## Pseudomonas putida clpB (Chaperone protein ClpB)

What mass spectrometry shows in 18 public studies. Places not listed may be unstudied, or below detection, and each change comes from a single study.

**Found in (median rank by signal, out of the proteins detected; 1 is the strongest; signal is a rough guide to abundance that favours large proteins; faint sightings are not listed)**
cultured cells [#52 of 2000 (17 studies, middle half 29 to 95)]

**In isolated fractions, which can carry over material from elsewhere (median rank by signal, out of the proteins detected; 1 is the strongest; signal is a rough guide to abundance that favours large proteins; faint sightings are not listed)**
cultured cells, membranes [#91 of 2400 (1 study)]

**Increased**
glucose with acetate vs glucose alone, in Pseudomonas putida KT2440 wild-type strain cultures: 1.6-fold (n=3)
evolved strain LSM1 vs parental strain JE3692, both in glucose minimal medium, in cells of engineered Pseudomonas putida KT2440 strains: 1.7-fold (n=4)
48 h vs 8 h in tubes, in Pseudomonas putida KT2440 engineered strain 2595: 1.6-fold (n=3)